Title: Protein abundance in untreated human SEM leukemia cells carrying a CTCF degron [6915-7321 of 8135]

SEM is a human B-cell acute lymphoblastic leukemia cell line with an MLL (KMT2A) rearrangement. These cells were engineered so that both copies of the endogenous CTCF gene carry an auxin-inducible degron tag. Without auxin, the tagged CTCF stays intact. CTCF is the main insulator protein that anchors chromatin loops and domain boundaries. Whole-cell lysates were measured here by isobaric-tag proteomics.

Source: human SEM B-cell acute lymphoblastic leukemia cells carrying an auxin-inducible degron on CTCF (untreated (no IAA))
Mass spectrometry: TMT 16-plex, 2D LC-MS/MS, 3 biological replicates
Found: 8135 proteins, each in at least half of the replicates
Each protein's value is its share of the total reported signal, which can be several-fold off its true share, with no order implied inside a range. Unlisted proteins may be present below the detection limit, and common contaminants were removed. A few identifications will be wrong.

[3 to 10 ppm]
ABCB5
ABCC5
ABCD1
ABHD17A
ABHD3
ABLIM1
ACP2
ACTR5
ACYP2
ADCY7
AGAP1
AHR
AKT3
ALKBH3
ALOX15
AMDHD2
ANKLE1
ANKRD20A5P
ANKRD50
ANO8
AP3M2
AP3S2
AP5B1
ARHGAP22
ARHGAP23
ARHGAP42
ARHGEF28
ASB3
ASNSD1
ATF6
ATG101
ATN1
ATXN1L
ATXN7
B3KU51 – cDNA FLJ39200 fis, clone OCBBF2005343, highly similar to Microtubule-associated serine/threonine-protein kinase 2
B4DG74 – cDNA FLJ57105, highly similar to Adenylate cyclase type 6
B4DGK0 – cDNA FLJ55052, highly similar to Ubiquitin protein ligase Praja1
B4DGQ9 – cDNA FLJ52642, weakly similar to Zinc finger protein 3
B4DP66 – cDNA FLJ60755, highly similar to Leucine zipper putative tumor suppressor 2
B4E0L3 – cDNA FLJ55010, moderately similar to Smoothelin
B4GALT3
BEGAIN
BLOC1S6
BMP3
BTBD10
BTBD8
C10orf90
C20orf112
C8orf82
CAAP1
CACNB4
CALD1
CALHM2
CAMKK1
CANT1
CARMIL2
CBFA2T2
CCDC122
CCDC185
CCDC42
CCDC82
CCNF
CCNY
CCP110_19535282_20aa
CCSAP
CDC25B
CDC42BPA
CDK10
CEBPA
CEP70
CEP72
CERS4
CFAP418
CFL2_35183745_28aa
CHN2
CHPF2
CNOT2_70672006_21aa
COA1
COL1A1
COL2A1
COX18
CPEB2
CRADD
CRY2
CRYL1
CTDSPL
DCAF10
DCLK2
DENND2D
DFFB
DGAT1
DHRS11
DIPK2A
DLG3
DNAH11
DNAJC16
DOCK4
DPCD
DPP10
DYNC2I1
E4F1
EDEM2
EFCAB14
EPC1
EURL
EXT2
FAAP100
FAM120B
FAM135A
FBH1
FBN2
FBXL3
FCHSD1
FCHSD2
FER
FGFR1
FOXM1
FRMD4B
FSTL5
FTH1
GAB3
GIMAP6
GPATCH2L
GPBP1L1
GPX8
GRAMD1A
GRK4
H7C0S8 – RPOL4c domain-containing protein
HABP4
hCG_1987383
HDAC10
HEATR5A
HECTD4
HELQ
HELZ2
HENMT1
HERC3
HERPUD1
HIC2
HIPK1
HMGCR
HOMER3
HPDL
HPS4
HSCB
HUS1
IFT56
IFT70A
IL1RAP
INO80D
INTS8
INVS
IPMK
IRF7
ISCA2
ITFG2
ITGB3BP
ITPKB
KANK3
KATNB1
KBTBD4
KCTD15
KCTD3
KDM5B
KDM6B
KDM7A
KIAA1107
KIF28P
KLHL26
KLHL8
KMT5B
KSR1
LAIR1
LAMA2
LAMA5
LAMB1
LCMT1
LHPP
LIMK1
LIPT1
LRP6
MACIR
MAGED1
MAGI3
MANEAL
MAP10
MAP2K5
MAP3K3
MAP3K5
MAPK12
MARCHF7
MAST2
MBD6
MEGF8
METTL8
MGAT4B
MGC26718
MICAL2
MICU2
MIIP
MLX
MOCS1
MTFR2
MTMR14
MXRA8
MYH7B
MYO1G
N4BP3
NACA4P
NCDN
NCK1
NCKAP1
NCOA4
NDUFA12
NDUFB7
NEB
NEBL
NEDD9
NEURL1B
NFAT5
NFYA
NISCH
NLRP6
NOTCH2
NPHP4
OAS3
OCRL
OGG1
OPHN1
OTUD1
OTUD3
P2RY8
PALMD
PAXIP1
PCBD2
PCOLN3
PDCD7
PDCL3
PEX12
PHF1
PHYKPL
PIAS2
PIGB
PIGK
PLAG1
PLAGL2
PLCD1
PLXNA3
PPM1L
PPP2R3B
PRCP
PROSER3
PSTPIP1
PUS3
PWWP2B
Q59F71 – Metalloendopeptidase
Q6ZPA4 – cDNA FLJ26171 fis, clone ADG03656
RAB11FIP2
RAB33B
RAB3IP
RBSN
RDH13
RESF1
RGS3
RIN2
RNASEH2C
RNF145
RNF170
RNF8
RPGR
RSAD1
RSRP1
RTEL1
RTTN
RWDD3
SBF2
SCAP
SDCCAG8
SEC22A
SFMBT2
SIGIRR
SIL1
SIRPA
SLC17A5
SLC25A33
SLC33A1
SLC35E1
SLC9A1
SLC9A6
SMCR8
SMPD2
SMURF2
SNX33
SP2
SPATA2
SPEF2
SPEG
STAMBPL1
STARD3NL
STIL
STX1A
STX2
STXBP5
SYNPO2L
SYTL1
TAF1A
TAF8
TAGAP
TANGO2
TATDN3
TBC1D22B
TBC1D8
TBKBP1
TCEAL1
TCIRG1
TEAD1
TEAD3
TEAD4
TENT4A
TEP1
TEPSIN
TET2
TGDS
TIAM1
TICRR
TMC8
TMCC1
TMCO3
TMEM184B
TMEM41A
TMTC3
TNFAIP2
TNFAIP3
TNS3
TOB2
TPST1
TPST2
TRAK2
TRIM35
TRMO
TSPYL4
TTBK2
TTC17
TULP3
TXNDC11
UAP1L1
UBALD2
UBE2E2
UBXN6
uc002gpq.1
uc011dlh.2
URGCP
USP20
USP43
VCPKMT
VIL1
VKORC1L1
WASL
WDFY3
WDR13
WHAMM
WWP1
YY1AP1
ZBTB21
ZBTB3
ZBTB34
ZBTB9
ZCCHC2
ZDBF2
ZDHHC18
ZNF121
ZNF16
ZNF175
ZNF250
ZNF268
ZNF276
ZNF319
ZNF324
ZNF350
ZNF383_37710520_56aa
ZNF420
ZNF441
ZNF485
ZNF548
ZNF551
ZNF566
ZNF578
ZNF585A
ZNF585B
ZNF594
ZNF613
ZNF649
ZNF670
ZNF709
ZNF736
ZNF792
ZNF804A
ZNF823
ZNF839
ZNFX1
ZNRF2
ZRSR2P1
ZSCAN12
ZSCAN2
ZSCAN9
ZSWIM3
ZUP1